CBARP, Voltage-dependent calcium channel beta subunit-associated regulatory protein in Homo sapiens

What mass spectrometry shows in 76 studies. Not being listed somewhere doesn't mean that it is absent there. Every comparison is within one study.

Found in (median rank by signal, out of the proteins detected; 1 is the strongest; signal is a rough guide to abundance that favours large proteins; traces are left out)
• induced neurons [rank 1900 of 6400 (5 studies, 1700 to 5000)]
• iPSC-derived neural cells [rank 2200 of 8300 (1 study)]
• iPSC-derived cortical neurons [rank 2300 of 4600 (1 study)]
• temporal cortex [rank 2400 of 4800 (2 studies, 2200 to 2600)]
• perirhinal cortex [rank 2400 of 4900 (1 study)]
• hippocampus [rank 2300 of 4200 (1 study)]
• cerebral cortex [rank 2700 of 5600 (3 studies, 2500 to 2900)]
• entorhinal cortex [rank 2500 of 4800 (1 study)]
• iPSC-derived neurons [rank 3000 of 6900 (5 studies, 2000 to 5000)]
• pluripotent stem cell-derived neurons [rank 2500 of 4100 (1 study)]
• prefrontal cortex [rank 3700 of 8500 (1 study)]
• white matter [rank 3300 of 6900 (1 study)]
• iPSC-derived neuronal cells [rank 3700 of 7600 (1 study)]
• iPSC-derived dopaminergic neurons [rank 4000 of 8800 (1 study)]
• frontal cortex [rank 2800 of 4100 (1 study)]
• iPSC-derived midbrain dopaminergic neurons [rank 3700 of 6800 (2 studies, 3400 to 4000)]
• cerebral organoids [rank 4000 of 7700 (2 studies, 3300 to 4800)]
• hippocampal graft (Homo sapiens with Mus musculus) [rank 4100 of 7600 (1 study)]
• cortical organoids [rank 3800 of 6100 (1 study)]
• HCT116 cells [rank 4400 of 7400 (1 study)]
• medulloblastoma [rank 4700 of 8200 (1 study)]
• differentiated neural progenitor cells [rank 4000 of 5900 (1 study)]
• medulloblastoma tumor [rank 4800 of 8300 (1 study)]
• iPSC-derived astrocytes (Homo sapiens with JC polyomavirus) [rank 5200 of 7600 (1 study)]
• cardiac endothelial cells [rank 5500 of 8400 (1 study)]
• SH-SY5Y cells [rank 5500 of 8100 (2 studies, 5100 to 5900)]
• blood outgrowth endothelial cells [rank 5800 of 8300 (1 study)]
• T-REx-293 cells [rank 6000 of 8900 (1 study)]
• LS180 cells [rank 7200 of 11000 (1 study)]

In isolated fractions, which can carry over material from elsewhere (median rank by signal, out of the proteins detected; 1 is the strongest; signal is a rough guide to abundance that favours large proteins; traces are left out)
• pancreatic stellate cells, cell surface [rank 190 of 1800 (1 study)]
• HaCaT cells, cell surface [rank 230 of 1100 (1 study)]
• HFFF-TERT fibroblasts, cell surface [rank 300 of 1900 (2 studies, 300 to 310)]
• MIA PaCa-2 cells, cell surface [rank 360 of 1300 (1 study)]
• PANC-1 cells, cell surface [rank 380 of 1400 (1 study)]
• T128 cells, cell surface [rank 740 of 2800 (1 study)]

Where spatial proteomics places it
• plasma membrane [U2OS cells, iNeurons]

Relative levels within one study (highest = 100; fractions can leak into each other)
• endometrium cancer cell lines 100, soft tissue cancer cell lines 78, autonomic ganglia cancer cell lines 77, prostate cancer cell lines 76, down to haematopoietic and lymphoid cancer cell lines 18

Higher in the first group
• development group (neonates and infants) vs children and adults [brain microvessels isolated from post-mortem human cortex]: 5.8× (n=10)
• cortical organoids (IDMA medium) vs undifferentiated iPSCs [10-week cortical organoids differentiated from human induced pluripotent stem cells vs human induced pluripotent stem cells (UCLiOO017-A-1 line)]: quantified only in IDMA organoid (n=3)
• cortical organoids (BrainPhys medium) vs undifferentiated iPSCs [10-week cortical organoids differentiated from human induced pluripotent stem cells vs human induced pluripotent stem cells (UCLiOO017-A-1 line)]: quantified only in BrainPhys organoid (n=3)
• 14 days of differentiation (PBS) vs undifferentiated [human neural stem cells differentiated in culture for 14 days vs human neural stem cells in culture]: 3.2× (n=3)
• CB039 (24 h) vs DMSO [human HCT-116 colon cancer cells]: 1.5× (n=4)
• serum starvation (0.01% FBS, 1 day) vs complete medium [proliferative early-passage human IMR90 lung fibroblasts]: 1.7× (n=3)
• Ngn2-induced neurons (18 days) vs hiPSCs [human hiPSC-derived Ngn2-induced neurons vs human hiPSCs]: 21× (n=2)
• day 2 vs day 0 of neuronal differentiation [H9 human embryonic stem cells differentiating into induced neurons by NGN2 induction]: 1.5× (n=2)
• day 4 vs day 0 of neuronal differentiation [H9 human embryonic stem cells differentiating into induced neurons by NGN2 induction]: 2× (n=2)
• day 6 vs day 0 of neuronal differentiation [H9 human embryonic stem cells differentiating into induced neurons by NGN2 induction]: 3.6× (n=2)
• day 8 vs day 0 of neuronal differentiation [H9 human embryonic stem cells differentiating into induced neurons by NGN2 induction]: 4.8× (n=2); this study has 2 more such comparisons
• 9 days of differentiation vs undifferentiated iPSCs [human iPSC-derived NGN2-induced glial-free excitatory neurons (igNeurons) differentiated from iPSCs]: quantified only in Day 9 (n=3)
• day 40 neurons vs undifferentiated iPSCs [human iPSC-derived NGN2-induced glial-free excitatory neurons (igNeurons) differentiated from iPSCs]: quantified only in Day 40 (n=3)
• day 7 of neuronal induction vs undifferentiated iPSCs [human iPSC-derived cells carrying doxycycline-inducible NGN2, cultured feeder-free]: 17× (n=3)
• day 14 of neuronal induction vs undifferentiated iPSCs [human iPSC-derived cells carrying doxycycline-inducible NGN2, cultured feeder-free]: 21× (n=3)
• day 3 of neuronal differentiation vs undifferentiated iPSCs [human KOLF2.1J iPSCs differentiated into neurons in culture]: 4.9× (n=5)
• day 7 of neuronal differentiation vs undifferentiated iPSCs [human KOLF2.1J iPSCs differentiated into neurons in culture]: 30× (n=5)
• day 10 of neuronal differentiation vs undifferentiated iPSCs [human KOLF2.1J iPSCs differentiated into neurons in culture]: 40× (n=5)
• day 14 of neuronal differentiation vs undifferentiated iPSCs [human KOLF2.1J iPSCs differentiated into neurons in culture]: 45× (n=5); this study has 2 more such comparisons
• day 15 of differentiation vs day 0, wild type [human LUHMES cells differentiated towards neurons in culture]: quantified only in WT day 15 (n=3)
• PC3 prostate cancer cells vs benign RWPE-1 cells, both in MEM [human PC3 prostate cancer cells vs human RWPE-1 benign prostate epithelial cells]: 2.7× (n=3)
• KSFM vs MEM culture medium in RWPE-1 cells [human RWPE-1 benign prostate epithelial cells]: 1.5× (n=3)
• differentiated vs undifferentiated, wild type [human SH-SY5Y neuroblastoma cells]: 3.8× (n=3)

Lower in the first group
• vaccinia virus infection (18 h) vs mock [human HFFF-TERT fibroblasts, cell-surface glycoprotein enrichment]: 1.5× (n=2)
• DMAG-17 (3 days) vs untreated [proliferative early-passage human IMR90 lung fibroblasts]: 1.6× (n=3)
• ATG12 knockout vs wild type [human H9 embryonic stem cell-derived induced neurons at day 20 of differentiation]: 1.3× (n=4)
• iPSC 201B7 vs parental dermal fibroblasts [human induced pluripotent stem cells 201B7 vs human dermal fibroblasts HDF1388 in culture]: quantified only in Fibroblasts (n=3)
• JC polyomavirus infection (day 14) vs mock infection [small extracellular vesicles from the supernatant of human iPSC-derived astrocytes]: 2.3× (n=4)
• JC polyomavirus infection (day 21) vs mock infection [small extracellular vesicles from the supernatant of human iPSC-derived astrocytes]: 2.5× (n=4)
• JC polyomavirus infection (day 28) vs mock infection [small extracellular vesicles from the supernatant of human iPSC-derived astrocytes]: 2.6× (n=4)
• TNFα and IL-1β stimulation (14 days) vs unstimulated [small extracellular vesicles from the supernatant of human iPSC-derived astrocytes]: 2.7× (n=5)
• semantic dementia vs non-demented controls [laser-microdissected grey matter of temporal cortex from human post-mortem brain]: 1.6× (n=22)
• early-onset Alzheimer's disease vs age-matched cognitively unimpaired younger controls [post-mortem middle temporal lobe grey matter from human donors]: 1.5× (n=11)

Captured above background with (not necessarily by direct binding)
• wild-type KRAS PhastID pull-down vs no-bait control [PhastID proximity-labeling streptavidin pull-downs from human A549 cells]: quantified only in KRAS WT bait (n=3)
• KRAS G12C PhastID pull-down vs no-bait control [PhastID proximity-labeling streptavidin pull-downs from human A549 cells]: quantified only in KRAS G12C bait (n=3)
• KRAS G12D PhastID pull-down vs no-bait control [PhastID proximity-labeling streptavidin pull-downs from human A549 cells]: quantified only in KRAS G12D bait (n=3)
• KRAS G12V PhastID pull-down vs no-bait control [PhastID proximity-labeling streptavidin pull-downs from human A549 cells]: quantified only in KRAS G12V bait (n=3)
• biotin vs no biotin in MyrPalm-BirA* cells [streptavidin pull-downs from sucrose-gradient fractions of human cells expressing MyrPalm-BirA*]: quantified only in MyrPalm plus biotin (n=3)
• MyrPalm-BirA* with biotin vs non-targeted BirA* [streptavidin pull-downs from sucrose-gradient fractions of human cells expressing MyrPalm-BirA* vs streptavidin pull-downs from sucrose-gradient fractions of human cells expressing BirA*]: quantified only in MyrPalm plus biotin (n=2)
• Kir2.1 wild-type BioID vs transmembrane control BioID [BirA*-FLAG bait BioID streptavidin pull-downs from human Flp-In T-REx 293 cells]: quantified only in Kir2.1 WT (n=3)
• Kir2.1 Δ314-315 mutant BioID vs transmembrane control BioID [BirA*-FLAG bait BioID streptavidin pull-downs from human Flp-In T-REx 293 cells]: quantified only in Kir2.1 mutant (n=3)
• EPHB6-BirA*-FLAG pull-down vs YFP-BirA*-FLAG control [streptavidin pull-downs from human Flp-In T-REx HEK293 cells expressing BirA* fusion proteins, treated with tetracycline and biotin]: quantified only in EPHB6 bait (n=3)
• LYN-miniTurbo pull-down vs GFP-miniTurbo, both DMSO [streptavidin pull-downs of miniTurbo proximity labelling in human Flp-In T-REx 293 cells]: 9.5× (n=3)
• TurboID-TMEM192 vs cytosolic TurboID-NES, both after starvation and replenishment [streptavidin pull-downs of biotinylated proteins from human Flp-In T-REx 293 cells expressing TurboID fusions]: quantified only in TMEM192 replenished (n=3)
• EPHA2-BirA*-FLAG BioID vs YFP-BirA*-FLAG control [streptavidin pull-downs from human HEK293 T-REx cells expressing BirA*-FLAG fusions, induced with tetracycline and treated with biotin]: 9.6× (n=3)
• BirA*-KRasG12V pull-down vs BirA* alone, cells on plastic dishes [streptavidin pull-downs from a human pancreatic cell line (KP4, Suit-2 or h6c7) expressing BirA* constructs]: quantified only in KRas plastic (n=3)

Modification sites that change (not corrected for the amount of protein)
• S133 phosphorylation (Q8N350): glucagon vs vehicle [human hepatocellular carcinoma cells, phosphopeptide-enriched]: 8.6× higher (n=4)
• S133 phosphorylation (Q8N350): 10% serum (10 min) vs untreated [human MIA PaCa-2 cells]: 1.7× higher (n=4)
• S133 phosphorylation (Q8N350): kinase-dead DYRK1A(K188R)-SFB vs wild-type DYRK1A-SFB overexpression [human RPE-1 retinal pigment epithelial cells]: 1.4× lower (n=4)
• S133 phosphorylation (Q8N350): 4 days vs 0 min of differentiation [human pluripotent stem cells differentiating into cerebral organoids]: 2.9× higher (n=4)
• S133 phosphorylation (Q8N350): 8 days vs 0 min of differentiation [human pluripotent stem cells differentiating into cerebral organoids]: 4.3× higher (n=4)
• S200 phosphorylation (Q8N350): 10% serum (10 min) vs untreated [human cardiac myocytes (HCM) in culture]: 2.5× higher (n=4)
• S299 phosphorylation (Q8N350): CT45 siRNA vs control siRNA, carboplatin [human 59M ovarian cancer cells]: 1.7× lower (n=4)
• S299 phosphorylation (Q8N350): 14H SGK inhibitor vs DMSO, both with IGF1 [human HEK293 cells]: 1.5× lower (n=3)
• S299 phosphorylation (Q8N350): cisplatin for 24 h vs untreated, V5 control cells [human OVCAR5 ovarian cancer cells]: 2.2× lower (n=4)
• S299 phosphorylation (Q8N350): DYRK1A(WT)-SFB overexpression vs parental [human RPE-1 retinal pigment epithelial cells]: 1.6× higher (n=4)
• S299 phosphorylation (Q8N350): kinase-dead DYRK1A(K188R)-SFB vs wild-type DYRK1A-SFB overexpression [human RPE-1 retinal pigment epithelial cells]: 1.6× lower (n=4)
• S304 phosphorylation (Q8N350): 14H SGK inhibitor vs DMSO, both with IGF1 [human HEK293 cells]: 1.9× lower (n=3)
• S322 and/or S328 phosphorylation (Q8N350): doxycycline-induced KRAS G12D vs vehicle [human iPSC-derived alveolar epithelial type 2 cells carrying doxycycline-inducible KRAS G12D]: 1.3× lower (n=4)
• S341 phosphorylation (Q8N350): CT45 siRNA vs control siRNA, carboplatin [human 59M ovarian cancer cells]: 3.6× lower (n=4)
• S341 phosphorylation (Q8N350): okadaic acid vs untreated [human retinal pigment epithelial cells]: 1.4× higher (n=3)
• S341 phosphorylation (Q8N350): DYRK1A(WT)-SFB overexpression vs parental [human RPE-1 retinal pigment epithelial cells]: 1.7× higher (n=4)
• S341 phosphorylation (Q8N350): kinase-dead DYRK1A(K188R)-SFB vs wild-type DYRK1A-SFB overexpression [human RPE-1 retinal pigment epithelial cells]: 1.8× lower (n=4)
• S378 phosphorylation (Q8N350): vvDD-IL2 vaccinia virus infection vs mock [human PANC-1 pancreatic carcinoma cells]: 2.1× higher (n=4)
• S396 phosphorylation (Q8N350): DYRK1A(WT)-SFB overexpression vs parental [human RPE-1 retinal pigment epithelial cells]: 1.7× higher (n=4)
• S396 phosphorylation (Q8N350): kinase-dead DYRK1A(K188R)-SFB vs wild-type DYRK1A-SFB overexpression [human RPE-1 retinal pigment epithelial cells]: 1.6× lower (n=4)
• S399 phosphorylation (Q8N350): DYRK1B-SFB overexpression (doxycycline, 36 h) vs DYRK1B control line [human RPE1 epithelial cells]: 1.6× higher (n=2)
• S399 phosphorylation (Q8N350): DYRK1A(WT)-SFB overexpression vs parental [human RPE-1 retinal pigment epithelial cells]: 1.4× higher (n=4)
• S399 phosphorylation (Q8N350): kinase-dead DYRK1A(K188R)-SFB vs wild-type DYRK1A-SFB overexpression [human RPE-1 retinal pigment epithelial cells]: 1.5× lower (n=4)
• S507 phosphorylation (Q8N350): 10% serum (10 min) vs untreated [human BT-474 cells]: 5.2× lower (n=4)
• S507 phosphorylation (Q8N350): 10% serum (10 min) vs untreated [human cardiac myocytes (HCM) in culture]: 2.1× lower (n=4)
• S507 phosphorylation (Q8N350): 10% serum (10 min) vs untreated [human DLD-1 cells]: 4.5× lower (n=4)
• S507 phosphorylation (Q8N350): 10% serum (10 min) vs untreated [human ML-1 cells]: 3.8× lower (n=4)
• S528 phosphorylation (Q8N350): Salmonella infection (30 min) vs uninfected [human HCT116 cells]: 1.7× lower (n=3)
• S528 phosphorylation (Q8N350): brigatinib (2.5 µM, 24 h) vs untreated [human OVCAR-8 ovarian cancer cells]: 1.6× higher (n=3)
• S528 phosphorylation (Q8N350): DYRK1A(WT)-SFB overexpression vs parental [human RPE-1 retinal pigment epithelial cells]: 1.5× higher (n=4)
• S528 phosphorylation (Q8N350): kinase-dead DYRK1A(K188R)-SFB vs wild-type DYRK1A-SFB overexpression [human RPE-1 retinal pigment epithelial cells]: 1.8× lower (n=4)
• S528 phosphorylation (Q8N350): 2 µM rosiglitazone vs solvent control [differentiated human SGBS adipocytes at day 12]: 4× lower (n=4)
• S528 phosphorylation (Q8N350): differentiated adipocytes (solvent) vs preadipocytes [differentiated human SGBS adipocytes at day 12 vs human SGBS preadipocytes]: 6.5× higher (n=4)
• S528 phosphorylation (Q8N350): 8 days vs 0 min of differentiation [human pluripotent stem cells differentiating into cerebral organoids]: 2.1× higher (n=4)
• S588 phosphorylation (Q8N350): 4 days vs 0 min of differentiation [human pluripotent stem cells differentiating into cerebral organoids]: 2.2× higher (n=4)
• S588 phosphorylation (Q8N350): 8 days vs 0 min of differentiation [human pluripotent stem cells differentiating into cerebral organoids]: 3.3× higher (n=4)
• S621 phosphorylation (Q8N350): DYRK1A(WT)-SFB overexpression vs parental [human RPE-1 retinal pigment epithelial cells]: 1.6× higher (n=4)
• S621 phosphorylation (Q8N350): kinase-dead DYRK1A(K188R)-SFB vs wild-type DYRK1A-SFB overexpression [human RPE-1 retinal pigment epithelial cells]: 1.8× lower (n=4)
• S621 phosphorylation (Q8N350): 4 days vs 0 min of differentiation [human pluripotent stem cells differentiating into cerebral organoids]: 1.9× higher (n=4)
• S621 phosphorylation (Q8N350): 8 days vs 0 min of differentiation [human pluripotent stem cells differentiating into cerebral organoids]: 2.8× higher (n=4)
• S699 phosphorylation (Q8N350): CT45 siRNA vs control siRNA, untreated [human 59M ovarian cancer cells]: 1.7× lower (n=4)
• S703 phosphorylation (Q8N350): CT45 siRNA vs control siRNA, untreated [human 59M ovarian cancer cells]: 1.7× lower (n=4)
• T154 phosphorylation (Q8N350): glucagon vs vehicle [human hepatocellular carcinoma cells, phosphopeptide-enriched]: 5.5× higher (n=4)